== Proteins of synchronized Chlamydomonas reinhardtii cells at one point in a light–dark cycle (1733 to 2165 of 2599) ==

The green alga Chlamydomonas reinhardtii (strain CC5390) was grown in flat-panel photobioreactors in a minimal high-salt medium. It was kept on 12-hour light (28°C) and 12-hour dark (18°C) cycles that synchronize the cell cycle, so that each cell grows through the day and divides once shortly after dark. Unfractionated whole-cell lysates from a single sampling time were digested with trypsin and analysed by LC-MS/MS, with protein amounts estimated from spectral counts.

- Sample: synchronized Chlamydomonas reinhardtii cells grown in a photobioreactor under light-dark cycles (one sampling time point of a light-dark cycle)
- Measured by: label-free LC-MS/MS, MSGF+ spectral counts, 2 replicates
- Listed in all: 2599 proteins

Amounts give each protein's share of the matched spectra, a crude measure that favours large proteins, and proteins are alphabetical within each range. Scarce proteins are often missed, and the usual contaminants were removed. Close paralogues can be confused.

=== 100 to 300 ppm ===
CHLREDRAFT_190403 (Mitochondrial cardiolipin hydrolase); CHLRE_01g000850v5 (Uncharacterized protein); CHLRE_01g007774v5 (RING-type domain-containing protein); CHLRE_01g033400v5 (Mitochondrial import inner membrane translocase subunit); CHLRE_01g039150v5 (Protein TIC 20); CHLRE_02g086887v5 (Peptidase S59 domain-containing protein); CHLRE_02g088500v5 (SnoaL-like domain-containing protein); CHLRE_02g095126v5 (4-alpha-glucanotransferase); CHLRE_02g103400v5 (Uncharacterized protein); CHLRE_03g175250v5 (Squalene synthase); CHLRE_03g177500v5 (HVA22-like protein); CHLRE_03g181200v5 (methylcrotonoyl-CoA carboxylase); CHLRE_04g221550v5 (Uncharacterized protein); CHLRE_05g245102v5 (Uncharacterized protein); CHLRE_06g262900v5 (Phosphofructokinase domain-containing protein); CHLRE_06g267350v5 (Amidinotransferase); CHLRE_06g274500v5 (RRM domain-containing protein); CHLRE_06g290100v5 (Syntaxin 6); CHLRE_06g291150v5 (RNA helicase); CHLRE_07g318450v5 (Protein transport protein Sec61 subunit beta); CHLRE_07g334600v5 (Uncharacterized protein); CHLRE_07g346900v5 (Pherophorin domain-containing protein); CHLRE_08g367350v5 (SET domain-containing protein); CHLRE_08g367600v5 (Cysteine synthase); CHLRE_08g372850v5 (Zinc finger ZPR1-type domain-containing protein).
CHLRE_08g375200v5 (EF-hand domain-containing protein); CHLRE_09g386550v5 (Uncharacterized protein); CHLRE_09g403219v5 (DNA-directed RNA polymerases I, II, and III subunit RPABC1); CHLRE_10g438650v5 (adenylate kinase); CHLRE_11g467755v5 (NAD(P)-binding domain-containing protein); CHLRE_11g467769v5 (Uncharacterized protein); CHLRE_12g487400v5 (Defective in cullin neddylation protein); CHLRE_12g508050v5 (ARID domain-containing protein); CHLRE_12g511150v5 (Glycerol-3-phosphate dehydrogenase [NAD(+)]); CHLRE_12g521750v5 (Nucleoporin Nup133/Nup155-like N-terminal domain-containing protein); CHLRE_12g523200v5 (Histone-binding protein RBBP4-like N-terminal domain-containing protein); CHLRE_12g540650v5 (ABC transporter domain-containing protein); CHLRE_12g541600v5 (Ysc84 actin-binding domain-containing protein); CHLRE_12g551950v5 (Protein LHCP TRANSLOCATION DEFECT); CHLRE_12g556750v5 (Uncharacterized protein); CHLRE_12g559450v5 (C2 domain-containing protein); CHLRE_12g561000v5 (PPIase cyclophilin-type domain-containing protein); CHLRE_13g564050v5 (PsbP C-terminal domain-containing protein); CHLRE_13g579550v5 (Uncharacterized protein); CHLRE_14g632350v5 (Uncharacterized protein); CHLRE_15g636050v5 (TPM domain-containing protein); CHLRE_15g641000v5 (RanBD1 domain-containing protein); CHLRE_16g659900v5 (Uncharacterized protein); CHLRE_16g674800v5 (Plastid lipid-associated protein/fibrillin conserved domain-containing protein); CHLRE_16g680900v5 (DNA-directed RNA polymerase subunit).
CHLRE_17g725301v5 (RRM domain-containing protein); CHLRE_17g728950v5 (CMP/dCMP-type deaminase domain-containing protein); CHLRE_17g732250v5 (Uncharacterized protein); CHLRE_17g747297v5 (peptidyl-tRNA hydrolase); Cre05.g248500.t1.2; Cre06.g275900.t1.2; CreCp.g002700_psaA-exon1; PETF (Ferredoxin, chloroplastic); RSP2 (Flagellar radial spoke protein 2).

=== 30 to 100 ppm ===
CAH1 (Carbonic anhydrase 1); CFAP20 (Cilia- and flagella-associated protein 20); CHLRE_01g003550v5 (Rhodanese domain-containing protein); CHLRE_01g007850v5 (Uncharacterized protein); CHLRE_01g011100v5 (Terpene cyclase/mutase family member); CHLRE_01g017350v5 (SET domain-containing protein); CHLRE_01g020350v5 (Uncharacterized protein); CHLRE_01g021650v5 (Uncharacterized protein); CHLRE_01g025100v5 (Uncharacterized protein); CHLRE_01g028350v5 (Uncharacterized protein); CHLRE_01g030200v5 (PPM-type phosphatase domain-containing protein); CHLRE_01g030800v5 (COP9 signalosome complex subunit 2); CHLRE_01g033350v5 (Aldehyde dehydrogenase domain-containing protein); CHLRE_01g034451v5 (UBX domain-containing protein); CHLRE_01g035850v5 (COP-II coat subunit); CHLRE_01g038850v5 (Uncharacterized protein); CHLRE_01g038900v5 (Serine aminopeptidase S33 domain-containing protein); CHLRE_01g039650v5 (Peptide deformylase); CHLRE_01g039900v5 (ribonuclease Z); CHLRE_01g045600v5 (non-specific serine/threonine protein kinase); CHLRE_01g046150v5 (Aminopeptidase P N-terminal domain-containing protein); CHLRE_01g052000v5 (CobW C-terminal domain-containing protein); CHLRE_01g056331v5 (DJ-1/PfpI domain-containing protein); CHLRE_01g058886v5 (Uncharacterized protein).
CHLRE_01g070567v5 (DNA-directed RNA polymerase I subunit rpa49); CHLRE_02g074100v5 (Uncharacterized protein); CHLRE_02g074511v5 (K Homology domain-containing protein); CHLRE_02g074650v5 (ACB domain-containing protein); CHLRE_02g077401v5 (Uncharacterized protein); CHLRE_02g083600v5 (Obg-like ATPase 1); CHLRE_02g085950v5 (Uncharacterized protein); CHLRE_02g091550v5 (Uncharacterized protein); CHLRE_02g092550v5 (STI1 domain-containing protein); CHLRE_02g094300v5 (Electron transfer flavoprotein-ubiquinone oxidoreductase); CHLRE_02g095071v5 (Uncharacterized protein); CHLRE_02g095077v5 (CBS domain-containing protein); CHLRE_02g095082v5 (Nucleosome assembly protein); CHLRE_02g095089v5 (Inosine triphosphate pyrophosphatase); CHLRE_02g098150v5 (D-ribulose kinase); CHLRE_02g099150v5 (Uncharacterized protein); CHLRE_02g099800v5 (Uncharacterized protein); CHLRE_02g103850v5 (Imidazoleglycerol-phosphate dehydratase); CHLRE_02g104850v5 (Uncharacterized protein); CHLRE_02g105950v5 (Flagellar associated protein 174); CHLRE_02g110350v5 (C2 domain-containing protein); CHLRE_02g112600v5 (CBS domain-containing protein); CHLRE_02g113100v5 (Mitochondrial pyruvate carrier); CHLRE_02g115000v5 (Uncharacterized protein).
CHLRE_02g117050v5 (Protein kinase domain-containing protein); CHLRE_02g118850v5 (Uncharacterized protein); CHLRE_02g141100v5 (Uncharacterized protein); CHLRE_02g141250v5 (protein-serine/threonine phosphatase); CHLRE_02g141900v5 (GOLD domain-containing protein); CHLRE_02g142800v5 (Uncharacterized protein); CHLRE_03g148300v5 (Uncharacterized protein); CHLRE_03g154600v5 (Uncharacterized protein); CHLRE_03g155650v5 (Clathrin light chain); CHLRE_03g158800v5 (S-formylglutathione hydrolase); CHLRE_03g162150v5 (Uncharacterized protein); CHLRE_03g163700v5 (Uncharacterized protein); CHLRE_03g164300v5 (Uncharacterized protein); CHLRE_03g164600v5 (Plasma membrane ATPase); CHLRE_03g167150v5 (Flavin-containing monooxygenase); CHLRE_03g175750v5 (JmjC domain-containing protein); CHLRE_03g176550v5 (Protein arginine N-methyltransferase); CHLRE_03g176651v5 (MPN domain-containing protein); CHLRE_03g177900v5 (Metaxin); CHLRE_03g180650v5 (PDZ domain-containing protein); CHLRE_03g192350v5 (Kelch repeat protein); CHLRE_03g194250v5 (Ubiquitin carboxyl-terminal hydrolase); CHLRE_03g195850v5 (Peptide-methionine (R)-S-oxide reductase); CHLRE_03g196550v5 (ABM domain-containing protein).
CHLRE_03g196850v5 (U3 small nucleolar RNA-associated protein 15 C-terminal domain-containing protein); CHLRE_03g199983v5 (Serine/threonine-protein phosphatase); CHLRE_03g201400v5 (PPM-type phosphatase domain-containing protein); CHLRE_03g205800v5 (Uncharacterized protein); CHLRE_03g207050v5 (60S ribosomal protein L29); CHLRE_04g213985v5 (J domain-containing protein); CHLRE_04g216350v5 (NADP-dependent oxidoreductase domain-containing protein); CHLRE_04g217933v5 (Uncharacterized protein); CHLRE_04g218100v5 (Uncharacterized protein); CHLRE_04g218700v5 (Translation initiation factor IF-1, chloroplastic); CHLRE_04g224750v5 (Uncharacterized protein); CHLRE_05g233300v5 (diphthine methyl ester synthase); CHLRE_05g234652v5 (CobW C-terminal domain-containing protein); CHLRE_05g234850v5 (ubiquitinyl hydrolase 1); CHLRE_05g237700v5 (Nucleolar protein 10); CHLRE_05g238200v5 (Uncharacterized protein); CHLRE_05g241650v5 (acylaminoacyl-peptidase); CHLRE_05g241750v5 (Protein-serine/threonine kinase); CHLRE_05g244800v5 (NADH:ubiquinone oxidoreductase intermediate-associated protein 30 domain-containing protein); CHLRE_05g245550v5 (1-phosphatidylinositol 4-kinase); CHLRE_05g247851v5 (Granulins domain-containing protein); CHLRE_06g250450v5 (Uncharacterized protein); CHLRE_06g251000v5 (Uncharacterized protein); CHLRE_06g251100v5 (Glycylpeptide N-tetradecanoyltransferase).
CHLRE_06g251650v5 (SPX domain-containing protein); CHLRE_06g259800v5 (MI domain-containing protein); CHLRE_06g260250v5 (Uncharacterized protein); CHLRE_06g260450v5 (Uncharacterized protein); CHLRE_06g261650v5 (Prefoldin subunit 3); CHLRE_06g263300v5 (Peroxisomal biogenesis factor 11); CHLRE_06g267500v5 (Proteasome subunit beta type-3); CHLRE_06g267700v5 (Peptidase S49 domain-containing protein); CHLRE_06g268750v5 (Malic enzyme); CHLRE_06g270100v5 (1,4-alpha-glucan branching enzyme); CHLRE_06g271200v5 (Rhodanese domain-containing protein); CHLRE_06g273250v5 (Glycerol-3-phosphate acyltransferase); CHLRE_06g273500v5 (Apyrase); CHLRE_06g273550v5 (Uncharacterized protein); CHLRE_06g278097v5 (Uncharacterized protein); CHLRE_06g278122v5 (Lipid-binding serum glycoprotein C-terminal domain-containing protein); CHLRE_06g278154v5 (Non-canonical E2 ubiquitin-conjugating enzyme C-terminal domain-containing protein); CHLRE_06g278168v5 (Fe/B12 periplasmic-binding domain-containing protein); CHLRE_06g278188v5 (NADH dehydrogenase [ubiquinone] 1 beta subcomplex subunit 7); CHLRE_06g278263v5 (AB hydrolase-1 domain-containing protein); CHLRE_06g278350v5 (Uncharacterized protein); CHLRE_06g280050v5 (Uncharacterized protein); CHLRE_06g280850v5 (Proteasome subunit beta); CHLRE_06g282200v5 (Uncharacterized protein).
CHLRE_06g282900v5 (Uncharacterized protein); CHLRE_06g284100v5 (Rh protein); CHLRE_06g284650v5 (Tyrosine specific protein phosphatases domain-containing protein); CHLRE_06g286350v5 (Methyltransferase type 11 domain-containing protein); CHLRE_06g304800v5 (Epidermal growth factor receptor substrate 15); CHLRE_06g306800v5 (non-specific serine/threonine protein kinase); CHLRE_06g307600v5 (Nucleosome assembly protein); CHLRE_06g308350v5 (Serine/threonine-protein phosphatase); CHLRE_06g308950v5 (Reticulon-like protein); CHLRE_06g309050v5 (NOT2/NOT3/NOT5 C-terminal domain-containing protein); CHLRE_07g312900v5 (HECT-type E3 ubiquitin transferase); CHLRE_07g313250v5 (ABC transporter domain-containing protein); CHLRE_07g313302v5 (DNA-directed RNA polymerases I and III subunit RPAC1); CHLRE_07g313550v5 (GPI inositol-deacylase); CHLRE_07g314600v5 (ribose-5-phosphate isomerase); CHLRE_07g315100v5 (Thioredoxin domain-containing protein); CHLRE_07g315700v5 (peptidylprolyl isomerase); CHLRE_07g322000v5 (Aminotransferase class V domain-containing protein); CHLRE_07g323600v5 (DUF3119 family protein); CHLRE_07g331750v5 (Uncharacterized protein); CHLRE_07g335700v5 (Uncharacterized protein); CHLRE_07g336750v5 (Uncharacterized protein); CHLRE_07g339050v5 (Uncharacterized protein); CHLRE_07g340050v5 (Nuclear/nucleolar GTPase 2).
CHLRE_07g340450v5 (Fibrocystin-L); CHLRE_07g340650v5 (ER membrane protein complex subunit 7 beta-sandwich domain-containing protein); CHLRE_07g342250v5 (Prefoldin subunit 2); CHLRE_07g343850v5 (Armadillo repeat-containing protein 6); CHLRE_07g344050v5 (U3 small nucleolar RNA-associated protein 13 C-terminal domain-containing protein); CHLRE_07g344900v5 (Uncharacterized protein); CHLRE_07g345500v5 (Uncharacterized protein); CHLRE_07g347100v5 (glucose-6-phosphate 1-epimerase); CHLRE_07g347150v5 (Uncharacterized protein); CHLRE_07g348250v5 (Ribosome biogenesis protein NOP53); CHLRE_07g349250v5 (Cupin type-2 domain-containing protein); CHLRE_07g351750v5 (rRNA processing protein EBP2); CHLRE_07g356850v5 (UspA domain-containing protein); CHLRE_08g358548v5 (Uncharacterized protein); CHLRE_08g358563v5 (DEAH-box nuclear pre-mRNA splicing factor); CHLRE_08g362750v5 (Endonuclease); CHLRE_08g365450v5 (Uncharacterized protein); CHLRE_08g368700v5 (SET domain-containing protein); CHLRE_08g371450v5 (Coatomer subunit zeta); CHLRE_08g377450v5 (Importin N-terminal domain-containing protein); CHLRE_08g378900v5 (NADH-ubiquinone oxidoreductase chain 3); CHLRE_08g384200v5 (GB1/RHD3-type G domain-containing protein); CHLRE_08g385500v5 (Alpha-amylase); CHLRE_09g386732v5 (Uncharacterized protein).
CHLRE_09g389450v5 (RING-type E3 ubiquitin transferase); CHLRE_09g391652v5 (Nucleolar complex protein 2); CHLRE_09g391949v5 (Splicing factor U2af large subunit); CHLRE_09g392616v5 (Protein BIG1); CHLRE_09g393136v5 (ENTH domain-containing protein); CHLRE_09g394350v5 (Uncharacterized protein); CHLRE_09g395250v5 (Cilia- and flagella-associated protein 36); CHLRE_09g396850v5 (Secondary thiamine-phosphate synthase enzyme); CHLRE_09g398400v5 (Ion transport domain-containing protein); CHLRE_09g400553v5 (Serine/threonine-protein kinase TOR); CHLRE_09g402256v5 (Uncharacterized protein); CHLRE_09g403050v5 (Uncharacterized protein); CHLRE_09g404650v5 (Vacuolar protein sorting-associated protein 51 homolog); CHLRE_09g407600v5 (Thiaminase-2/PQQC domain-containing protein); CHLRE_09g408464v5 (Fe2OG dioxygenase domain-containing protein); CHLRE_09g409500v5 (DNA/RNA-binding protein Alba-like domain-containing protein); CHLRE_09g413650v5 (Uncharacterized protein); CHLRE_09g414800v5 (Carboxypeptidase); CHLRE_10g420550v5 (C-terminal processing peptidase); CHLRE_10g420900v5 (DEAD-box ATP-dependent RNA helicase 28); CHLRE_10g422050v5 (RING-type domain-containing protein); CHLRE_10g424400v5 (Proteasome subunit beta); CHLRE_10g424850v5 (Uncharacterized protein); CHLRE_10g426400v5 (Thioredoxin domain-containing protein).
CHLRE_10g428650v5 (Uncharacterized protein); CHLRE_10g433950v5 (Cyanobacterial aminoacyl-tRNA synthetase CAAD domain-containing protein); CHLRE_10g434250v5 (Mitochondrial inner membrane translocase); CHLRE_10g435850v5 (Ketopantoate reductase N-terminal domain-containing protein); CHLRE_10g436650v5 (Uncharacterized protein); CHLRE_10g438700v5 (Small-subunit processome Utp12 domain-containing protein); CHLRE_10g442400v5 (G10 protein); CHLRE_10g442700v5 (RuvB-like helicase); CHLRE_10g446900v5 (Uncharacterized protein); CHLRE_10g447300v5 (Uncharacterized protein); CHLRE_10g452350v5 (Uncharacterized protein); CHLRE_10g454150v5 (Maltose O-acetyltransferase); CHLRE_10g454250v5 (peptidylprolyl isomerase); CHLRE_10g456150v5 (AB hydrolase-1 domain-containing protein); CHLRE_10g456750v5 (GST N-terminal domain-containing protein); CHLRE_10g458550v5 (CR084 protein); CHLRE_10g459400v5 (Uncharacterized protein); CHLRE_10g464100v5 (Protein kinase domain-containing protein); CHLRE_10g464850v5 (peptide-methionine (S)-S-oxide reductase); CHLRE_10g466250v5 (Small-subunit processome Utp21 domain-containing protein); CHLRE_10g466450v5 (RRM domain-containing protein); CHLRE_11g467524v5 (Uridine diphosphate glucose pyrophosphatase NUDT14); CHLRE_11g467527v5 (sterol 22-desaturase); CHLRE_11g467576v5 (SAP domain-containing protein).
CHLRE_11g467612v5 (Arsenite methyltransferase); CHLRE_11g467639v5 (Transcription factor 25); CHLRE_11g467640v5 (Uncharacterized protein); CHLRE_11g467644v5 (Uncharacterized protein); CHLRE_11g467699v5 (SM/Sec1-family protein); CHLRE_11g467712v5 (CBM20 domain-containing protein); CHLRE_11g467724v5 (Uncharacterized protein); CHLRE_11g467739v5 (TRAF3-interacting protein 1); CHLRE_11g468356v5 (NUA/TPR/MLP1-2-like domain-containing protein); CHLRE_11g479050v5 (peptidylprolyl isomerase); CHLRE_11g480800v5 (UTP23 sensor motif region domain-containing protein); CHLRE_11g481000v5 (Protein kinase domain-containing protein); CHLRE_11g482450v5 (Uncharacterized protein); CHLRE_12g484350v5 (CBS domain-containing protein); CHLRE_12g485850v5 (Uncharacterized protein); CHLRE_12g487200v5 (Angio-associated migratory cell protein); CHLRE_12g492650v5 (FAS1 domain-containing protein); CHLRE_12g493150v5 (Vitamin K epoxide reductase domain-containing protein); CHLRE_12g494000v5 (MATH domain-containing protein); CHLRE_12g494350v5 (Transmembrane 9 superfamily member); CHLRE_12g496200v5 (Exportin-T); CHLRE_12g499900v5 (Vacuolar protein sorting-associated protein 29); CHLRE_12g500450v5 (Uncharacterized protein); CHLRE_12g500550v5 (VWFA domain-containing protein).
CHLRE_12g504550v5 (Histone H2B); CHLRE_12g508900v5 (Mitogen-activated protein kinase); CHLRE_12g510850v5 (Uncharacterized protein); CHLRE_12g515150v5 (MICOS complex subunit MIC10); CHLRE_12g518900v5 (NADP-dependent oxidoreductase domain-containing protein); CHLRE_12g520450v5 (ShKT domain-containing protein); CHLRE_12g520650v5 (Tubby C-terminal domain-containing protein); CHLRE_12g522300v5 (EF-hand domain-containing protein); CHLRE_12g524100v5 (MIF4G domain-containing protein); CHLRE_12g525700v5 (Holocytochrome c-type synthase); CHLRE_12g529500v5 (Putative rRNA methyltransferase); CHLRE_12g530950v5 (Patatin); CHLRE_12g533800v5 (Peptidyl-prolyl cis-trans isomerase); CHLRE_12g536800v5 (Uncharacterized protein); CHLRE_12g537641v5 (Uncharacterized protein); CHLRE_12g537671v5 (SNF2 super family); CHLRE_12g538700v5 (Letm1 RBD domain-containing protein); CHLRE_12g542850v5 (Acireductone dioxygenase); CHLRE_12g547850v5 (Uncharacterized protein); CHLRE_12g549700v5 (K Homology domain-containing protein); CHLRE_12g550700v5 (phosphoribosylglycinamide formyltransferase 1); CHLRE_12g551900v5 (Uncharacterized protein); CHLRE_12g554850v5 (Uncharacterized protein); CHLRE_12g555550v5 (Gelsolin-like domain-containing protein).
CHLRE_12g556100v5 (RNA-polymerase II-associated protein 3-like C-terminal domain-containing protein); CHLRE_12g558700v5 (Nucleoside diphosphate kinase); CHLRE_12g560550v5 (Methionyl-tRNA formyltransferase, mitochondrial); CHLRE_13g562501v5 (Selenide, water dikinase); CHLRE_13g563850v5 (Mitochondrial ribonuclease P catalytic subunit); CHLRE_13g564400v5 (Uncharacterized protein); CHLRE_13g565400v5 (Uncharacterized protein); CHLRE_13g565750v5 (Tr-type G domain-containing protein); CHLRE_13g568850v5 (Iron-sulfur cluster assembly protein); CHLRE_13g569600v5 (ABM domain-containing protein); CHLRE_13g570550v5 (CMP/dCMP-type deaminase domain-containing protein); CHLRE_13g570900v5 (peptide-methionine (S)-S-oxide reductase); CHLRE_13g571150v5 (Mitochondrial NADH:ubiquinone oxidoreductase 10 kDa subunit); CHLRE_13g576400v5 (Uncharacterized protein); CHLRE_13g576650v5 (Phosphoribosyl-AMP cyclohydrolase domain-containing protein); CHLRE_13g578012v5 (Methyltransferase small domain-containing protein); CHLRE_13g579566v5 (Carbohydrate binding module family 25 domain-containing protein); CHLRE_13g579582v5 (starch synthase); CHLRE_13g579598v5 (starch synthase); CHLRE_13g579850v5 (Endoplasmic reticulum-Golgi intermediate compartment protein 3); CHLRE_13g579950v5 (ER membrane protein complex subunit 2); CHLRE_13g581450v5 (26S proteasome regulatory subunit RPN7); CHLRE_13g581900v5 (SET domain-containing protein); CHLRE_13g582350v5 (Ubiquitin-like modifier-activating enzyme 5).
CHLRE_13g585100v5 (VHS domain-containing protein); CHLRE_13g589167v5 (Uncharacterized protein); CHLRE_13g590950v5 (Uncharacterized protein); CHLRE_13g592050v5 (allantoinase); CHLRE_13g603650v5 (Uncharacterized protein); CHLRE_13g606550v5 (Uncharacterized protein); CHLRE_13g607050v5 (Sulfurtransferase); CHLRE_13g607450v5 (Dihydroxyacetone kinase); CHLRE_14g610501v5 (Uncharacterized protein); CHLRE_14g610950v5 (Proteasome subunit beta); CHLRE_14g611150v5 (Sm protein B); CHLRE_14g613950v5 (ABC transporter domain-containing protein); CHLRE_14g617300v5 (Signal peptide peptidase); CHLRE_14g618400v5 (ABC transporter domain-containing protein); CHLRE_14g618950v5 (ER membrane protein complex subunit 10); CHLRE_14g625450v5 (MPBQ/MBSQ family SAM-binding methyltransferase profile domain-containing protein); CHLRE_14g626500v5 (Uncharacterized protein); CHLRE_14g627488v5 (Uncharacterized protein); CHLRE_15g638954v5 (RAP domain-containing protein); CHLRE_15g639650v5 (RAP domain-containing protein); CHLRE_15g640250v5 (60S ribosomal export protein NMD3); CHLRE_15g640400v5 (RAP domain-containing protein); CHLRE_15g641200v5 (Mitochondrial substrate carrier protein); CHLRE_16g648900v5 (Selenoprotein O).
CHLRE_16g651500v5 (Uncharacterized protein); CHLRE_16g653300v5 (BZIP domain-containing protein); CHLRE_16g655150v5 (Uncharacterized protein); CHLRE_16g656650v5 (Uncharacterized protein); CHLRE_16g664700v5 (SURF1-like protein); CHLRE_16g665364v5 (Gliding motility related CaM kinase); CHLRE_16g665650v5 (Hflx-type G domain-containing protein); CHLRE_16g665800v5 (Starch synthase, chloroplastic/amyloplastic); CHLRE_16g670800v5 (Tubulin-specific chaperone A); CHLRE_16g670850v5 (Peptidase C19 ubiquitin carboxyl-terminal hydrolase domain-containing protein); CHLRE_16g671100v5 (COP9 signalosome complex subunit 3); CHLRE_16g672050v5 (NAD(P)-binding domain-containing protein); CHLRE_16g673109v5 (Acyl carrier protein); CHLRE_16g673550v5 (Methylthioribose-1-phosphate isomerase); CHLRE_16g673953v5 (peptidylprolyl isomerase); CHLRE_16g674964v5 (Pirin-like protein); CHLRE_16g675850v5 (Acyl-CoA dehydrogenase); CHLRE_16g675958v5 (Transmembrane 9 superfamily member); CHLRE_16g680944v5 (CP-type G domain-containing protein); CHLRE_16g682800v5 (Uncharacterized protein); CHLRE_16g683707v5 (Uncharacterized protein); CHLRE_16g683950v5 (SRP54-type proteins GTP-binding domain-containing protein); CHLRE_16g684650v5 (Uncharacterized protein); CHLRE_16g685901v5 (Importin N-terminal domain-containing protein).
CHLRE_16g688050v5 (Uncharacterized protein); CHLRE_16g688302v5 (Uncharacterized protein); CHLRE_16g688526v5 (Protein kinase domain-containing protein); CHLRE_16g688800v5 (Uncharacterized protein); CHLRE_16g689087v5 (Reticulon-like protein); CHLRE_16g691450v5 (Uncharacterized protein); CHLRE_17g697334v5 (VWFA domain-containing protein); CHLRE_17g705850v5 (PUA domain-containing protein); CHLRE_17g710100v5 (Ribosome biogenesis protein WDR12 homolog); CHLRE_17g712000v5 (Uncharacterized protein); CHLRE_17g717100v5 (Protein kinase domain-containing protein); CHLRE_17g717800v5 (Nuclear pore protein); CHLRE_17g722800v5 (Uncharacterized protein); CHLRE_17g724150v5 (Dynamin-related GTPase); CHLRE_17g726100v5 (Poly A polymerase head domain-containing protein); CHLRE_17g729450v5 (Chloride channel protein); CHLRE_17g732300v5 (Galactokinase); CHLRE_17g736650v5 (Aminopeptidase N); CHLRE_17g739752v5 (AAA+ ATPase domain-containing protein); CHLRE_17g742100v5 (Uncharacterized protein); CHLRE_50g761397v5 (Pre-PUA domain-containing protein); Cre03.g200431.t1.1; Cre05.g245450.t1.2; Cre06.g251300.t1.2.
Cre06.g253300.t1.2; Cre07.g330200.t1.2; Cre07.g357200.t1.2; Cre10.g466750.t2.1; Cre12.g539000.t1.2; CreCp.g007700_rps11; CreCp.g009100_rps12; FLA10 (Kinesin-like protein FLA10); H4-I (Histone H4); LIP1P (Lipoyl synthase, chloroplastic); Q39580 (Dynein 8 kDa light chain, flagellar outer arm); RBCS1 (Ribulose bisphosphate carboxylase small subunit, chloroplastic 1); SULP1 (Sulfate permease 1, chloroplastic); YPTC5 (GTP-binding protein YPTC5).